# Glrx5 (Glutaredoxin-related protein 5, mitochondrial) in Rattus norvegicus

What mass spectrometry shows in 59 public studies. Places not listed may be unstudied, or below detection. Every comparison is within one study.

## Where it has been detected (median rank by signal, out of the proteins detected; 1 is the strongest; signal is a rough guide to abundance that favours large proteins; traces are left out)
cerebral cortex — rank 440 of 3900 (1 study)
atrial cardiomyocytes — rank 770 of 4400 (1 study)
kidney tubules — rank 1000 of 5900 (1 study)
kidney — rank 1300 of 6200 (4 studies, 700 to 2100)
right ventricle — rank 1200 of 5300 (1 study)
trigeminal ganglion — rank 1200 of 4800 (1 study)
bone marrow mesenchymal stromal cells — rank 1500 of 7300 (1 study)
left ventricle — rank 1300 of 5400 (1 study)
heart — rank 1200 of 4500 (6 studies, 870 to 2200)
glomerulus — rank 1500 of 6200 (1 study)
liver — rank 1100 of 3500 (8 studies, middle half 870 to 1500)
left atrium — rank 1500 of 5600 (1 study)
primary hepatocytes — rank 920 of 2200 (1 study)
heart left ventricle — rank 1200 of 3300 (5 studies, 390 to 1900)
right atrium — rank 1700 of 5700 (1 study)
brain — rank 1400 of 3600 (4 studies, 820 to 2000)
medial prefrontal cortex — rank 1600 of 4500 (1 study)
cardiomyocytes — rank 1600 of 4000 (3 studies, 490 to 2200)
cerebellar white matter — rank 1800 of 4900 (1 study)
nucleus accumbens — rank 2100 of 5900 (2 studies, 1500 to 2700)
hippocampus — rank 1900 of 4600 (6 studies, 780 to 3600)
visual cortex — rank 1300 of 1900 (1 study)
Sertoli cells — rank 2000 of 4400 (1 study)
cerebellum molecular layer — rank 2200 of 5100 (1 study)
lung — rank 2800 of 7600 (2 studies, 2100 to 3500)
spermatocytes — rank 2100 of 4300 (1 study)
cortical neurons — rank 2300 of 4700 (1 study)
cardiac fibroblasts — rank 1800 of 2800 (1 study)
PC12 cells — rank 2100 of 3700 (2 studies, 1500 to 2700)
INS-1E cells — rank 3500 of 10000 (1 study)
astrocytes — rank 2100 of 3700 (1 study)
INS-1 cells — rank 2600 of 5000 (1 study)
spermatids — rank 2400 of 4200 (1 study)
neocortex — rank 2200 of 3300 (1 study)
frontal cortex — rank 3300 of 5800 (2 studies, 2100 to 4600)
spinal cord — rank 3600 of 6700 (2 studies, 2600 to 4600)
submandibular gland — rank 3100 of 4700 (1 study)
testis — rank 3700 of 5600 (1 study)
neurointermediate lobe of pituitary — rank 4300 of 7400 (2 studies, 3700 to 5000)

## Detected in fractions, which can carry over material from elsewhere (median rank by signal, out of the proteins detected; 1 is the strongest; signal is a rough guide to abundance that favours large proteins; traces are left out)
kidney, mitochondria — rank 43 of 810 (1 study)
INS-1E cells, membranes — rank 1600 of 9300 (1 study)

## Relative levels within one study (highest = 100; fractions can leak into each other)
kidney 100, skeletal muscle 60, lung 40, testis 39
fractions of INS-1E cells: membranes 100, whole 37, cytoplasm 23, nucleus 22

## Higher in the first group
angiotumoroid (tumor cells plus microvascular fragments) vs microvascular fragment spheroid [angiotumoroids of primary rat breast tumor cells co-cultured with adipose-derived microvascular fragments in low-attachment culture vs spheroids of rat adipose-derived microvascular fragments grown in low-attachment culture]: 2.1x (n=4)

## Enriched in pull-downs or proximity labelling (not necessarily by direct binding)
PDE3A1-mCherry pull-down vs mCherry alone [RFP-Trap pull-downs from neonatal rat ventricular myocytes]: quantified only in PDE3A1 bait (n=3)

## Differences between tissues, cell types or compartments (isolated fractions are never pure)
cytoplasm vs total lysate [Rattus norvegicus INS-1E cells]: 2.1x lower (n=3)
membrane fraction vs total lysate [Rattus norvegicus INS-1E cells]: 2x higher (n=3)
nucleus vs total lysate [Rattus norvegicus INS-1E cells]: 1.7x lower (n=3)
tubules vs glomeruli, after ex vivo perifusion [Rattus norvegicus]: 2.2x higher (n=3)
lung vs kidney [Rattus norvegicus]: 2.6x lower (n=4)
leg muscle vs kidney [Rattus norvegicus]: 1.6x lower (n=4)
testis vs kidney [Rattus norvegicus]: 2.5x lower (n=4)
testis vs liver [Rattus norvegicus]: 1.8x lower (n=3)